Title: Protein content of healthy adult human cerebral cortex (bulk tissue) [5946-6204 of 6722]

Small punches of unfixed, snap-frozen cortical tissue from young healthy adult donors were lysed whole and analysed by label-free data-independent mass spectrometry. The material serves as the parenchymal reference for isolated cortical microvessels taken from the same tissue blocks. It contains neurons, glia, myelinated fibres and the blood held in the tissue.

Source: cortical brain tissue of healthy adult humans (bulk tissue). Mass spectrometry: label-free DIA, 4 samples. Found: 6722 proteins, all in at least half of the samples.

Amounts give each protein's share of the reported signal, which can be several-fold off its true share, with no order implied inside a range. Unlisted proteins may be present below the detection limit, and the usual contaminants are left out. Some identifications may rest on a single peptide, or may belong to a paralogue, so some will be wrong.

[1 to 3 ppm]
- ABCF2
- ADAMTS4
- ADGRF5
- ADNP
- ANAPC2
- ANAPC4
- ANKRD46
- APOL1
- APOM
- ARHGEF1
- ARHGEF4
- ASNS
- ATN1
- ATP1B4
- ATP7A
- B4GALT1
- BBS9
- BICD2
- BLOC1S3
- BOD1L1
- BOLA1
- BRD2
- BRD3
- BRD7
- C1GALT1
- C2
- C2CD4C
- C2orf72
- C6orf120
- C6orf136
- C7orf25
- CAAP1
- CAMK1
- CAND2
- CASP1
- CBLL1
- CDC73
- CES1
- CLDN10
- CLN5
- CLPP
- CNIH4
- CNOT11
- CNST
- COG3
- COG6
- COG7
- COG8
- COX15
- CREG2
- CRNKL1
- CSDC2
- CTDNEP1
- CTU1
- CTU2
- CX3CR1
- CYP46A1
- CYP51A1
- CYP7B1
- DAPK3
- DCTPP1
- DDX24
- DGKI
- DISP2
- DMWD
- DNAJC12
- DTNBP1
- DTX3
- DUSP22
- EIF1AY
- EMB
- EPB41L5
- EPHB6
- EPHX4
- ERMAP
- EXOSC5
- FAM117B
- FAM210B
- FAS
- FBXL2
- FBXO38
- FGF13
- FHOD1
- FKRP
- FRMD8
- FUNDC1
- GABRA2
- GABRA4
- GABRD
- GANC
- GBP4
- GDAP2
- GOPC
- GPATCH11
- GPN1
- GSKIP
- GTF3C5
- GTPBP3
- GULP1
- HAGHL
- HDAC1
- HEG1
- HEPH
- HMGN4
- IFIT2
- IFIT5
- IGHV4-28
- IGKV1-27/IGKV1-8/IGKV1-9
- IPO11
- IPO4
- IQSEC3
- IRF2BP1
- IRS2
- ITGB3
- JTB
- JUND
- KCNB1
- KCNJ9
- KIFAP3
- LACC1
- LIG4
- LIN7B
- LMTK3
- LONP2
- LPA
- LRRC1
- LSM8
- LXN
- MACO1
- MAP4K3
- MAP4K5
- MAPK8IP1
- MBD2
- METTL9
- MFAP1
- MFN1
- MGST2
- MKLN1
- MOCS1
- MRC1
- MRPL32
- MRPS14
- MT-ND3
- MT1F
- MTNAP1
- MTUS2
- MUSTN1
- NACC1
- NADK
- NCBP3
- NDC1
- NELFCD
- NGEF
- NLGN4Y
- NOL6
- NT5C3A
- NTAQ1
- NUDT16L1
- NUDT8
- NWD2
- PAF1
- PANK1
- PARP2
- PDE10A
- PDE4C
- PHF3
- PHKA2
- PHLDA3
- PIGX
- PLA2G4A
- PLEKHA5
- PLIN4
- PLOD1
- POLR2F
- POLR3C
- POLR3D
- POLR3E
- POMT2
- PPIP5K2
- PPP4R1
- PRORP
- PTPRM
- PUM2
- PZP
- QSOX2
- RAB31
- RABL3
- RASSF2
- REL
- RGS20
- RINT1
- RNF166
- RRP1
- RRP8
- RTL8A
- RUNDC3B
- RXRB
- SATB2
- SBNO1
- SDE2
- SDHAF4
- SFRP1
- SH3D19
- SH3PXD2A
- SLC15A4
- SLC19A1
- SLC25A32
- SLC35F1
- SLC36A1
- SLC37A3
- SLC9A9
- SMARCA4
- SMARCD2
- SNX13
- SNX19
- SNX25
- SNX7
- SPAG1
- SSU72
- STK32C
- SUMF1
- TANC2
- TBC1D22B
- TFCP2
- TGFBR3
- THBS2
- TMEM132C
- TMEM132D
- TMEM178A
- TMEM229A
- TMEM41B
- TMPRSS5
- TMTC4
- TOX4
- TRIM33
- TRPC4
- TSPYL5
- TTC9B
- UQCC3
- USP31
- VAMP5
- VASH1
- VKORC1
- VMA21
- VPS28
- WAC
- WDR24
- WDR33
- WDR43
- XAB2
- YBX3
- ZCCHC8
- ZNFX1

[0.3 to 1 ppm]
- AP5Z1
- CENPVL1/CENPVL3/CENPVL2
- STAB1
- TRIM29
- TRMT61B
- WLS